scb-1 (MRG domain-containing protein), Caenorhabditis elegans

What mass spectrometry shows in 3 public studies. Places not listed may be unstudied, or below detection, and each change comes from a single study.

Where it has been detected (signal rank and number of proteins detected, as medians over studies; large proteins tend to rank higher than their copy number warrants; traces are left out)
- intestine — no. 1100 of 2100 (1 study)
- young adult — no. 1800 of 4900 (1 study)

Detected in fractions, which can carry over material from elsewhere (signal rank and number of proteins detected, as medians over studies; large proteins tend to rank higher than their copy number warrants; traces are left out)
- whole-animal lysate, insoluble fraction — no. 800 of 2700 (1 study)

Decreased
- insoluble fraction of lysate from non-synchronized hsp-17 deletion Caenorhabditis elegans heated at 37 °C | added Sip1 vs no added chaperone | 1.6-fold (n=4)